## Mesocricetus auratus Glo1 lactoylglutathione lyase

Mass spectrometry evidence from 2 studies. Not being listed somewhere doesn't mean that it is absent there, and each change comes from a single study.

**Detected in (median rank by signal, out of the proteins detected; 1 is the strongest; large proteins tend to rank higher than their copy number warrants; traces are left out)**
• inferior colliculus	rank 470 of 5000 (1 study)
• BHK-21 cells	rank 2000 of 7000 (1 study)

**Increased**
• hamster BHK-21 fibroblast cells | 4 °C cold exposure vs 37 °C | 1.4× (n=4)